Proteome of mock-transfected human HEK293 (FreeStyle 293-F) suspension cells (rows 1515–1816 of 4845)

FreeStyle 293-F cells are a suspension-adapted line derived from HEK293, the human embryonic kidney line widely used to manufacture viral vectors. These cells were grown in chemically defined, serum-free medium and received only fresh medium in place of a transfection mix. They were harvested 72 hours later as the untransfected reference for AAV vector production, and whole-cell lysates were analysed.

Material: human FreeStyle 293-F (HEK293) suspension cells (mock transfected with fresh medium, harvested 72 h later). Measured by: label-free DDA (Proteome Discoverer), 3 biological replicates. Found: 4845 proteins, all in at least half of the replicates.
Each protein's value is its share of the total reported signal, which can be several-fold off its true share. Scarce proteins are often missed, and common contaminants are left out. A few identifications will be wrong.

| Rank | Gene | Protein id | Description | Share (ppm) |
| --- | --- | --- | --- | --- |
| 1515 | WBP2 | Q969T9 | WW domain-binding protein 2 | 92 |
| 1516 | F8W031 | F8W031 | DUF3456 domain-containing protein | 92 |
| 1517 | SNRPD3 | P62318 | Small nuclear ribonucleoprotein Sm D3 | 92 |
| 1518 | ARL6IP5 | O75915 | PRA1 family protein 3 | 92 |
| 1519 | TSR1 | Q2NL82 | Pre-rRNA-processing protein TSR1 homolog | 92 |
| 1520 | NUCB2 | P80303 | Nucleobindin-2 | 92 |
| 1521 | NDUFA12 | Q9UI09 | NADH dehydrogenase [ubiquinone] 1 alpha subcomplex subunit 12 | 92 |
| 1522 | IRF2BP2 | Q7Z5L9 | Interferon regulatory factor 2-binding protein 2 | 92 |
| 1523 | PPP3CA | Q08209 | Protein phosphatase 3 catalytic subunit alpha | 92 |
| 1524 | LIG1 | P18858 | DNA ligase 1 | 92 |
| 1525 | SPART | Q8N0X7 | Spartin | 92 |
| 1526 | MRPS34 | C9JJ19 | 28S ribosomal protein S34, mitochondrial | 92 |
| 1527 | STX7 | O15400 | Syntaxin-7 | 92 |
| 1528 | PKN2 | Q16513 | Serine/threonine-protein kinase N2 | 92 |
| 1529 | PPP1R12A | O14974 | Protein phosphatase 1 regulatory subunit 12A | 91 |
| 1530 | MRPL11 | Q9Y3B7 | Large ribosomal subunit protein uL11m | 91 |
| 1531 | STAT1 | P42224 | Signal transducer and activator of transcription 1-alpha/beta | 91 |
| 1532 | GNPNAT1 | Q96EK6 | Glucosamine 6-phosphate N-acetyltransferase | 91 |
| 1533 | GATAD2B | Q8WXI9 | Transcriptional repressor p66-beta | 91 |
| 1534 | FDXR | P22570 | NADPH:adrenodoxin oxidoreductase, mitochondrial | 91 |
| 1535 | ARF5 | P84085 | ADP-ribosylation factor 5 | 91 |
| 1536 | UBQLN1 | Q9UMX0 | Ubiquilin-1 | 91 |
| 1537 | ABHD10 | Q9NUJ1 | Palmitoyl-protein thioesterase ABHD10, mitochondrial | 91 |
| 1538 | P3H1 | Q32P28 | Prolyl 3-hydroxylase 1 | 91 |
| 1539 | DLG3 | Q5JUW8 | Discs, large homolog 3 (Neuroendocrine-dlg, Drosophila), isoform CRA_b | 91 |
| 1540 | VPS4A | Q9UN37 | Vacuolar protein sorting-associated protein 4A | 91 |
| 1541 | MPI | P34949 | Mannose-6-phosphate isomerase | 91 |
| 1542 | MYO1D | J3QRN6 | Unconventional myosin-Id | 91 |
| 1543 | FAHD2A | Q96GK7 | Oxaloacetate tautomerase FAHD2A, mitochondrial | 91 |
| 1544 | MRPL45 | A0A087X2D5 | 39S ribosomal protein L45, mitochondrial | 91 |
| 1545 | SNX9 | Q9Y5X1 | Sorting nexin-9 | 90 |
| 1546 | BDH2 | Q9BUT1 | Dehydrogenase/reductase SDR family member 6 | 90 |
| 1547 | KIF2A | O00139 | Kinesin-like protein KIF2A | 90 |
| 1548 | RABGAP1 | Q9Y3P9 | Rab GTPase-activating protein 1 | 90 |
| 1549 | ACTN1 | P12814 | Alpha-actinin-1 | 90 |
| 1550 | RAD23A | P54725 | UV excision repair protein RAD23 homolog A | 90 |
| 1551 | LSS | P48449 | Lanosterol synthase | 90 |
| 1552 | HMOX2 | A0A087WT44 | Heme oxygenase (biliverdin-producing) | 89 |
| 1553 | DDX54 | Q8TDD1 | ATP-dependent RNA helicase DDX54 | 89 |
| 1554 | BAZ1B | Q9UIG0 | Tyrosine-protein kinase BAZ1B | 89 |
| 1555 | ZPR1 | O75312 | Zinc finger protein ZPR1 | 89 |
| 1556 | DTD1 | Q8TEA8 | D-aminoacyl-tRNA deacylase 1 | 89 |
| 1557 | PCDH20 | Q8N6Y1 | Protocadherin-20 | 89 |
| 1558 | ALDH6A1 | Q02252 | Methylmalonate-semialdehyde/malonate-semialdehyde dehydrogenase [acylating], mitochondrial | 89 |
| 1559 | TSFM | P43897 | Elongation factor Ts, mitochondrial | 89 |
| 1560 | ZC3H14 | Q6PJT7 | Zinc finger CCCH domain-containing protein 14 | 89 |
| 1561 | PANK4 | Q9NVE7 | 4'-phosphopantetheine phosphatase | 89 |
| 1562 | KPNA3 | O00505 | Importin subunit alpha-4 | 89 |
| 1563 | SLC25A4 | P12235 | ADP/ATP translocase 1 | 89 |
| 1564 | HSPB1 | P04792 | Heat shock protein beta-1 | 89 |
| 1565 | FTO | Q9C0B1 | Alpha-ketoglutarate-dependent dioxygenase FTO | 89 |
| 1566 | MRPL3 | P09001 | Large ribosomal subunit protein uL3m | 88 |
| 1567 | SEC63 | Q9UGP8 | Translocation protein SEC63 homolog | 88 |
| 1568 | NRAS | P01111 | GTPase NRas | 88 |
| 1569 | TIA1 | F8W8I6 | Nucleolysin TIA-1 isoform p40 | 88 |
| 1570 | TBL3 | Q12788 | Transducin beta-like protein 3 | 88 |
| 1571 | SNU13 | A0A3B3IUA2 | Ribonucloprotein | 88 |
| 1572 | PLRG1 | O43660 | Pleiotropic regulator 1 | 87 |
| 1573 | LZTFL1 | Q9NQ48 | Leucine zipper transcription factor-like protein 1 | 87 |
| 1574 | HEBP2 | Q9Y5Z4 | Heme-binding protein 2 | 87 |
| 1575 | LGALS3BP | Q08380 | Galectin-3-binding protein | 87 |
| 1576 | GCDH | Q92947 | Glutaryl-CoA dehydrogenase, mitochondrial | 87 |
| 1577 | NCLN | Q969V3 | BOS complex subunit NCLN | 87 |
| 1578 | HNRNPLL | Q8WVV9 | Heterogeneous nuclear ribonucleoprotein L-like | 87 |
| 1579 | NAA25 | Q14CX7 | N-alpha-acetyltransferase 25, NatB auxiliary subunit | 87 |
| 1580 | LTBP2 | Q14767 | Latent-transforming growth factor beta-binding protein 2 | 87 |
| 1581 | SUCLA2 | A0A2R8Y6Y7 | Succinate--CoA ligase | 87 |
| 1582 | CNDP2 | Q96KP4 | Cytosolic non-specific dipeptidase | 87 |
| 1583 | KPNA6 | O60684 | Importin subunit alpha-7 | 87 |
| 1584 | EPHX1 | P07099 | Epoxide hydrolase 1 | 86 |
| 1585 | RFC1 | P35251 | Replication factor C subunit 1 | 86 |
| 1586 | UGDH | O60701 | UDP-glucose 6-dehydrogenase | 86 |
| 1587 | ALKBH5 | Q6P6C2 | RNA demethylase ALKBH5 | 86 |
| 1588 | ZC3H18 | Q86VM9 | Zinc finger CCCH domain-containing protein 18 | 86 |
| 1589 | ZC3H11A | O75152 | Zinc finger CCCH domain-containing protein 11A | 86 |
| 1590 | MYDGF | Q969H8 | Myeloid-derived growth factor | 86 |
| 1591 | SNW1 | Q13573 | SNW domain-containing protein 1 | 86 |
| 1592 | TXLNG | Q9NUQ3 | Gamma-taxilin | 86 |
| 1593 | BCCIP | Q9P287 | BRCA2 and CDKN1A-interacting protein | 86 |
| 1594 | KRT18 | P05783 | Keratin, type I cytoskeletal 18 | 86 |
| 1595 | GYG1 | P46976 | Glycogenin-1 | 86 |
| 1596 | CAND2 | O75155 | Cullin-associated NEDD8-dissociated protein 2 | 86 |
| 1597 | RBM15 | A0A499FJY3 | RNA-binding protein 15 | 86 |
| 1598 | JPT2 | Q9H910 | Jupiter microtubule associated homolog 2 | 86 |
| 1599 | CLN5 | O75503 | Bis(monoacylglycero)phosphate synthase CLN5 | 85 |
| 1600 | MRPL9 | Q9BYD2 | Large ribosomal subunit protein bL9m | 85 |
| 1601 | OXCT1 | P55809 | Succinyl-CoA:3-ketoacid coenzyme A transferase 1, mitochondrial | 85 |
| 1602 | PES1 | B5MCF9 | Pescadillo homolog | 85 |
| 1603 | FDFT1 | P37268 | Squalene synthase | 85 |
| 1604 | ARL2 | P36404 | ADP-ribosylation factor-like protein 2 | 85 |
| 1605 | LSM14A | Q8ND56 | Protein LSM14 homolog A | 85 |
| 1606 | EFL1 | Q7Z2Z2 | Elongation factor-like GTPase 1 | 85 |
| 1607 | CDC73 | Q6P1J9 | Parafibromin | 85 |
| 1608 | ALDH1B1 | P30837 | Aldehyde dehydrogenase X, mitochondrial | 85 |
| 1609 | SEC23B | Q15437 | Protein transport protein Sec23B | 85 |
| 1610 | ANXA3 | P12429 | Annexin A3 | 85 |
| 1611 | PRPF3 | O43395 | U4/U6 small nuclear ribonucleoprotein Prp3 | 85 |
| 1612 | SNX3 | O60493 | Sorting nexin-3 | 84 |
| 1613 | NLN | Q9BYT8 | Neurolysin, mitochondrial | 84 |
| 1614 | CELF1 | Q92879 | CUGBP Elav-like family member 1 | 84 |
| 1615 | PLS1 | Q14651 | Plastin-1 | 84 |
| 1616 | YARS2 | Q9Y2Z4 | Tyrosine--tRNA ligase, mitochondrial | 84 |
| 1617 | DDRGK1 | Q96HY6 | DDRGK domain-containing protein 1 | 84 |
| 1618 | MCU | Q8NE86 | Calcium uniporter protein, mitochondrial | 84 |
| 1619 | UBA5 | Q9GZZ9 | Ubiquitin-like modifier-activating enzyme 5 | 84 |
| 1620 | LLGL1 | Q15334 | Lethal(2) giant larvae protein homolog 1 | 84 |
| 1621 | CPSF1 | Q10570 | Cleavage and polyadenylation specificity factor subunit 1 | 83 |
| 1622 | POLRMT | O00411 | DNA-directed RNA polymerase, mitochondrial | 83 |
| 1623 | LIN7C | Q9NUP9 | Protein lin-7 homolog C | 83 |
| 1624 | PPP1R14B | Q96C90 | Protein phosphatase 1 regulatory subunit 14B | 83 |
| 1625 | KDM3B | Q7LBC6 | Lysine-specific demethylase 3B | 83 |
| 1626 | DHPS | P49366 | Deoxyhypusine synthase | 83 |
| 1627 | PPCS | Q9HAB8 | Phosphopantothenate--cysteine ligase | 83 |
| 1628 | DHX36 | Q9H2U1 | ATP-dependent DNA/RNA helicase DHX36 | 83 |
| 1629 | LANCL1 | O43813 | Glutathione S-transferase LANCL1 | 83 |
| 1630 | TUBG1 | P23258 | Tubulin gamma-1 chain | 83 |
| 1631 | NEK9 | Q8TD19 | Serine/threonine-protein kinase Nek9 | 83 |
| 1632 | SDF4 | A0A5F9UP49 | 45 kDa calcium-binding protein | 83 |
| 1633 | COL14A1 | Q05707 | Collagen alpha-1(XIV) chain | 83 |
| 1634 | PYM1 | Q9BRP8 | Partner of Y14 and mago | 82 |
| 1635 | TSNAX | Q99598 | Translin-associated protein X | 82 |
| 1636 | ACSF2 | E9PF16 | Medium-chain acyl-CoA ligase ACSF2, mitochondrial | 82 |
| 1637 | QDPR | P09417 | Dihydropteridine reductase | 82 |
| 1638 | RDH11 | Q8TC12 | Retinol dehydrogenase 11 | 82 |
| 1639 | CPSF3 | Q9UKF6 | Cleavage and polyadenylation specificity factor subunit 3 | 82 |
| 1640 | SNRPF | P62306 | Small nuclear ribonucleoprotein F | 82 |
| 1641 | GABARAPL2 | P60520 | Gamma-aminobutyric acid receptor-associated protein-like 2 | 82 |
| 1642 | CDK5RAP3 | Q96JB5 | CDK5 regulatory subunit-associated protein 3 | 82 |
| 1643 | MTCH1 | Q9NZJ7 | Mitochondrial carrier homolog 1 | 82 |
| 1644 | GMDS | O60547 | GDP-mannose 4,6 dehydratase | 82 |
| 1645 | POLR1C | O15160 | DNA-directed RNA polymerases I and III subunit RPAC1 | 81 |
| 1646 | NDUFC2 | O95298 | NADH dehydrogenase [ubiquinone] 1 subunit C2 | 81 |
| 1647 | IVD | A0A0A0MT83 | Butyryl-CoA dehydrogenase | 81 |
| 1648 | RAP1GDS1 | P52306 | Rap1 GTPase-GDP dissociation stimulator 1 | 81 |
| 1649 | EXOSC9 | Q06265 | Exosome complex component RRP45 | 81 |
| 1650 | CSTF1 | Q05048 | Cleavage stimulation factor subunit 1 | 81 |
| 1651 | HCCS | P53701 | Holocytochrome c-type synthase | 81 |
| 1652 | SH3GLB1 | Q9Y371 | Endophilin-B1 | 81 |
| 1653 | GCLC | P48506 | Glutamate--cysteine ligase catalytic subunit | 81 |
| 1654 | SLIT2 | O94813 | Slit homolog 2 protein | 81 |
| 1655 | POR | P16435 | NADPH--cytochrome P450 reductase | 81 |
| 1656 | TMEM41A | Q96HV5 | Transmembrane protein 41A | 81 |
| 1657 | C3orf37 | E7EMP6 | Abasic site processing protein HMCES | 81 |
| 1658 | CISD2 | Q8N5K1 | CDGSH iron-sulfur domain-containing protein 2 | 81 |
| 1659 | PEX14 | O75381 | Peroxisomal membrane protein PEX14 | 81 |
| 1660 | NUDCD2 | Q8WVJ2 | NudC domain-containing protein 2 | 81 |
| 1661 | PAAF1 | Q9BRP4 | Proteasomal ATPase-associated factor 1 | 81 |
| 1662 | ATP5J2-PTCD1 | G3V325 | ATP5MF-PTCD1 readthrough | 81 |
| 1663 | EXOSC6 | Q5RKV6 | Exosome complex component MTR3 | 81 |
| 1664 | STX12 | Q86Y82 | Syntaxin-12 | 80 |
| 1665 | GNB2 | P62879 | Guanine nucleotide-binding protein G(I)/G(S)/G(T) subunit beta-2 | 80 |
| 1666 | PDE12 | Q6L8Q7 | 2',5'-phosphodiesterase 12 | 80 |
| 1667 | LIMA1 | Q9UHB6 | LIM domain and actin-binding protein 1 | 80 |
| 1668 | WDR18 | Q9BV38 | WD repeat-containing protein 18 | 80 |
| 1669 | FTSJ3 | Q8IY81 | pre-rRNA 2'-O-ribose RNA methyltransferase FTSJ3 | 80 |
| 1670 | RO60 | P10155 | RNA-binding protein RO60 | 80 |
| 1671 | CLSTN2 | Q9H4D0 | Calsyntenin-2 | 80 |
| 1672 | CSRP2 | Q16527 | Cysteine and glycine-rich protein 2 | 80 |
| 1673 | COPS8 | Q99627 | COP9 signalosome complex subunit 8 | 80 |
| 1674 | YME1L1 | Q96TA2 | ATP-dependent zinc metalloprotease YME1L1 | 80 |
| 1675 | HTATSF1 | O43719 | 17S U2 SnRNP complex component HTATSF1 | 80 |
| 1676 | TARS2 | Q9BW92 | Threonine--tRNA ligase, mitochondrial | 80 |
| 1677 | DOCK7 | Q96N67 | Dedicator of cytokinesis protein 7 | 80 |
| 1678 | WDR77 | Q9BQA1 | Methylosome protein WDR77 | 79 |
| 1679 | LYPLA1 | O75608 | Acyl-protein thioesterase 1 | 79 |
| 1680 | MT-CO2 | P00403 | Cytochrome c oxidase subunit 2 | 79 |
| 1681 | NCDN | Q9UBB6 | Neurochondrin | 79 |
| 1682 | AP3M1 | Q9Y2T2 | AP-3 complex subunit mu-1 | 79 |
| 1683 | WDR36 | Q8NI36 | WD repeat-containing protein 36 | 79 |
| 1684 | PRKCA | P17252 | Protein kinase C alpha type | 79 |
| 1685 | RAB18 | Q9NP72 | Ras-related protein Rab-18 | 79 |
| 1686 | ATXN2 | A0A5F9ZHX3 | Ataxin-2 | 79 |
| 1687 | RBM28 | Q9NW13 | RNA-binding protein 28 | 79 |
| 1688 | VPS28 | Q9UK41 | Vacuolar protein sorting-associated protein 28 homolog | 79 |
| 1689 | RTF1 | Q92541 | RNA polymerase-associated protein RTF1 homolog | 79 |
| 1690 | TM9SF3 | Q9HD45 | Transmembrane 9 superfamily member 3 | 79 |
| 1691 | PIR | O00625 | Pirin | 78 |
| 1692 | NDUFB9 | Q9Y6M9 | NADH dehydrogenase [ubiquinone] 1 beta subcomplex subunit 9 | 78 |
| 1693 | EIF2AK2 | P19525 | Interferon-induced, double-stranded RNA-activated protein kinase | 78 |
| 1694 | COPS7B | Q9H9Q2 | COP9 signalosome complex subunit 7b | 78 |
| 1695 | SAR1B | Q9Y6B6 | Small COPII coat GTPase SAR1B | 78 |
| 1696 | LSM4 | V9GZ56 | U6 snRNA-associated Sm-like protein LSm4 | 78 |
| 1697 | KLC4 | Q9NSK0 | Kinesin light chain 4 | 78 |
| 1698 | MSH3 | P20585 | DNA mismatch repair protein Msh3 | 78 |
| 1699 | ARL3 | P36405 | ADP-ribosylation factor-like protein 3 | 78 |
| 1700 | CEP43 | O95684 | Centrosomal protein 43 | 78 |
| 1701 | ARPC1B | O15143 | Actin-related protein 2/3 complex subunit 1B | 78 |
| 1702 | BAG2 | O95816 | BAG family molecular chaperone regulator 2 | 77 |
| 1703 | ACADVL | P49748 | Very long-chain specific acyl-CoA dehydrogenase, mitochondrial | 77 |
| 1704 | NIPSNAP2 | O75323 | Protein NipSnap homolog 2 | 77 |
| 1705 | ASMTL | O95671 | Probable bifunctional dTTP/UTP pyrophosphatase/methyltransferase protein | 77 |
| 1706 | ITGB1 | P05556 | Integrin beta-1 | 77 |
| 1707 | ADPRS | Q9NX46 | ADP-ribosylhydrolase ARH3 | 77 |
| 1708 | BACC1 | Q8IXM2 | BPTF-associated chromatin complex component 1 | 77 |
| 1709 | SH3BGRL3 | Q9H299 | SH3 domain-binding glutamic acid-rich-like protein 3 | 77 |
| 1710 | XAB2 | Q9HCS7 | Pre-mRNA-splicing factor SYF1 | 77 |
| 1711 | SMCHD1 | A6NHR9 | Structural maintenance of chromosomes flexible hinge domain-containing protein 1 | 77 |
| 1712 | NDUFAF4 | Q9P032 | NADH dehydrogenase [ubiquinone] 1 alpha subcomplex assembly factor 4 | 77 |
| 1713 | CANT1 | Q8WVQ1 | Soluble calcium-activated nucleotidase 1 | 77 |
| 1714 | DDX41 | Q9UJV9 | Probable ATP-dependent RNA helicase DDX41 | 77 |
| 1715 | YKT6 | O15498 | Synaptobrevin homolog YKT6 | 77 |
| 1716 | TRMT1 | Q9NXH9 | tRNA (guanine(26)-N(2))-dimethyltransferase | 76 |
| 1717 | EML2 | O95834 | Echinoderm microtubule-associated protein-like 2 | 76 |
| 1718 | PDXK | O00764 | Pyridoxal kinase | 76 |
| 1719 | PTPA | Q15257 | Serine/threonine-protein phosphatase 2A activator | 76 |
| 1720 | KATNB1 | Q9BVA0 | Katanin p80 WD40 repeat-containing subunit B1 | 76 |
| 1721 | RBX1 | P62877 | E3 ubiquitin-protein ligase RBX1 | 76 |
| 1722 | ZNF326 | Q5BKZ1 | DBIRD complex subunit ZNF326 | 76 |
| 1723 | FKBP1A | P62942 | Peptidyl-prolyl cis-trans isomerase FKBP1A | 76 |
| 1724 | MRPL19 | P49406 | Large ribosomal subunit protein bL19m | 76 |
| 1725 | ACADSB | P45954 | Short/branched chain specific acyl-CoA dehydrogenase, mitochondrial | 76 |
| 1726 | MDC1 | Q14676 | Mediator of DNA damage checkpoint protein 1 | 76 |
| 1727 | RHEB | Q15382 | GTP-binding protein Rheb | 76 |
| 1728 | KPNA4 | O00629 | Importin subunit alpha-3 | 75 |
| 1729 | PICALM | Q13492 | Phosphatidylinositol-binding clathrin assembly protein | 75 |
| 1730 | MRPL58 | J3KS15 | Peptidyl-tRNA hydrolase ICT1, mitochondrial | 75 |
| 1731 | CDH2 | P19022 | Cadherin-2 | 75 |
| 1732 | PLXNA4 | Q9HCM2 | Plexin-A4 | 75 |
| 1733 | ISOC2 | Q96AB3 | Isochorismatase domain-containing protein 2 | 75 |
| 1734 | MYO18A | Q92614 | Unconventional myosin-XVIIIa | 75 |
| 1735 | VAMP3 | Q15836 | Vesicle-associated membrane protein 3 | 75 |
| 1736 | SH3BGRL | O75368 | Adapter SH3BGRL | 74 |
| 1737 | RER1 | O15258 | Protein RER1 | 74 |
| 1738 | UBXN1 | Q04323 | UBX domain-containing protein 1 | 74 |
| 1739 | UTP25 | Q68CQ4 | U3 small nucleolar RNA-associated protein 25 homolog | 74 |
| 1740 | PRPF31 | Q8WWY3 | U4/U6 small nuclear ribonucleoprotein Prp31 | 74 |
| 1741 | HGS | O14964 | Hepatocyte growth factor-regulated tyrosine kinase substrate | 74 |
| 1742 | HDHD5 | Q9BXW7 | Haloacid dehalogenase-like hydrolase domain-containing 5 | 74 |
| 1743 | NDUFS8 | O00217 | NADH dehydrogenase [ubiquinone] iron-sulfur protein 8, mitochondrial | 74 |
| 1744 | LARP4B | Q92615 | La-related protein 4B | 74 |
| 1745 | MIF | P14174 | Macrophage migration inhibitory factor | 74 |
| 1746 | GBE1 | Q04446 | 1,4-alpha-glucan-branching enzyme | 74 |
| 1747 | WDR70 | Q9NW82 | WD repeat-containing protein 70 | 74 |
| 1748 | MRPS30 | Q9NP92 | Large ribosomal subunit protein mL65 | 74 |
| 1749 | PLAA | Q9Y263 | Phospholipase A-2-activating protein | 74 |
| 1750 | MORF4L2 | Q15014 | Mortality factor 4-like protein 2 | 74 |
| 1751 | LAMC1 | P11047 | Laminin subunit gamma-1 | 73 |
| 1752 | STRBP | Q96SI9 | Spermatid perinuclear RNA-binding protein | 73 |
| 1753 | PRAF2 | O60831 | PRA1 family protein 2 | 73 |
| 1754 | DHX16 | O60231 | Pre-mRNA-splicing factor ATP-dependent RNA helicase DHX16 | 73 |
| 1755 | LSM3 | P62310 | U6 snRNA-associated Sm-like protein LSm3 | 73 |
| 1756 | LSM6 | P62312 | U6 snRNA-associated Sm-like protein LSm6 | 73 |
| 1757 | KYAT3 | Q6YP21 | Kynurenine--oxoglutarate transaminase 3 | 73 |
| 1758 | CERS2 | Q96G23 | Ceramide synthase 2 | 73 |
| 1759 | PCK2 | Q16822 | Phosphoenolpyruvate carboxykinase [GTP], mitochondrial | 73 |
| 1760 | DUSP3 | P51452 | Dual specificity protein phosphatase 3 | 73 |
| 1761 | GYS1 | P13807 | Glycogen [starch] synthase, muscle | 73 |
| 1762 | BRD2 | A0A0G2JK44 | Bromodomain-containing protein 2 | 72 |
| 1763 | LAMA1 | P25391 | Laminin subunit alpha-1 | 72 |
| 1764 | FAM162A | F8W7Q4 | Protein FAM162A | 72 |
| 1765 | QPCT | Q16769 | Glutaminyl-peptide cyclotransferase | 72 |
| 1766 | CDIPT | B3KY94 | CDP-diacylglycerol--inositol 3-phosphatidyltransferase | 72 |
| 1767 | MAPK14 | Q16539 | Mitogen-activated protein kinase 14 | 72 |
| 1768 | FAF2 | Q96CS3 | FAS-associated factor 2 | 72 |
| 1769 | MAP2K1 | Q02750 | Dual specificity mitogen-activated protein kinase kinase 1 | 72 |
| 1770 | NXF1 | Q9UBU9 | Nuclear RNA export factor 1 | 72 |
| 1771 | PLXDC2 | Q6UX71 | Plexin domain-containing protein 2 | 72 |
| 1772 | HM13 | Q8TCT9 | Signal peptide peptidase | 72 |
| 1773 | BID | P55957 | BH3-interacting domain death agonist | 72 |
| 1774 | USP14 | P54578 | Ubiquitin carboxyl-terminal hydrolase 14 | 72 |
| 1775 | CIRBP | Q14011 | Cold-inducible RNA-binding protein | 71 |
| 1776 | POLR1A | O95602 | DNA-directed RNA polymerase I subunit RPA1 | 71 |
| 1777 | CYB5R1 | Q9UHQ9 | NADH-cytochrome b5 reductase 1 | 71 |
| 1778 | RALA | P11233 | Ras-related protein Ral-A | 71 |
| 1779 | CASP3 | P42574 | Caspase-3 | 71 |
| 1780 | TP53 | A0A0U1RQC9 | Cellular tumor antigen p53 | 71 |
| 1781 | PAM | P19021 | Peptidyl-glycine alpha-amidating monooxygenase | 71 |
| 1782 | SCARB2 | A0A1W2PPU6 | Lysosome membrane protein 2 | 71 |
| 1783 | GET3 | O43681 | ATPase GET3 | 71 |
| 1784 | CDKN2A | P42771 | Cyclin-dependent kinase inhibitor 2A | 71 |
| 1785 | PLD3 | Q8IV08 | 5'-3' exonuclease PLD3 | 71 |
| 1786 | DPYSL5 | Q9BPU6 | Dihydropyrimidinase-related protein 5 | 71 |
| 1787 | MOB1A | Q9H8S9 | MOB kinase activator 1A | 70 |
| 1788 | DDI2 | Q5TDH0 | Protein DDI1 homolog 2 | 70 |
| 1789 | ARL1 | P40616 | ADP-ribosylation factor-like protein 1 | 70 |
| 1790 | THYN1 | Q9P016 | Thymocyte nuclear protein 1 | 70 |
| 1791 | ATP5ME | P56385 | ATP synthase F(0) complex subunit e, mitochondrial | 70 |
| 1792 | NECAP1 | A0A1W2PRL5 | Adaptin ear-binding coat-associated protein 1 | 70 |
| 1793 | GATAD2A | Q86YP4 | Transcriptional repressor p66-alpha | 70 |
| 1794 | LAMB2 | P55268 | Laminin subunit beta-2 | 70 |
| 1795 | PRDX4 | Q13162 | Peroxiredoxin-4 | 70 |
| 1796 | MRPS9 | P82933 | Small ribosomal subunit protein uS9m | 70 |
| 1797 | IST1 | H3BMU1 | IST1 homolog | 70 |
| 1798 | PRPS2 | P11908 | Ribose-phosphate pyrophosphokinase 2 | 70 |
| 1799 | NFXL1 | Q6ZNB6 | NF-X1-type zinc finger protein NFXL1 | 70 |
| 1800 | OSBPL9 | Q96SU4 | Oxysterol-binding protein-related protein 9 | 70 |
| 1801 | DPP9 | Q86TI2 | Dipeptidyl peptidase 9 | 69 |
| 1802 | ATAD1 | Q8NBU5 | Outer mitochondrial transmembrane helix translocase | 69 |
| 1803 | UBXN7 | O94888 | UBX domain-containing protein 7 | 69 |
| 1804 | CDC2L2 | A0A0D9SEI3 | Cyclin-dependent kinase 11B | 69 |
| 1805 | ZMPSTE24 | O75844 | CAAX prenyl protease 1 homolog | 69 |
| 1806 | GNG5 | P63218 | Guanine nucleotide-binding protein G(I)/G(S)/G(O) subunit gamma-5 | 69 |
| 1807 | EIF2B3 | Q9NR50 | Translation initiation factor eIF2B subunit gamma | 69 |
| 1808 | POLR2H | C9JLU1 | DNA-directed RNA polymerases I, II, and III subunit RPABC3 | 69 |
| 1809 | MRPL21 | Q7Z2W9 | Large ribosomal subunit protein bL21m | 69 |
| 1810 | OXSR1 | O95747 | Serine/threonine-protein kinase OSR1 | 69 |
| 1811 | ZW10 | O43264 | Centromere/kinetochore protein zw10 homolog | 69 |
| 1812 | MAP2K4 | P45985 | Dual specificity mitogen-activated protein kinase kinase 4 | 69 |
| 1813 | PFDN4 | E9PQY2 | Prefoldin subunit 4 | 68 |
| 1814 | MRPS16 | Q9Y3D3 | Small ribosomal subunit protein bS16m | 68 |
| 1815 | PPOX | P50336 | Protoporphyrinogen oxidase | 68 |
| 1816 | FAM98A | Q8NCA5 | Protein FAM98A | 68 |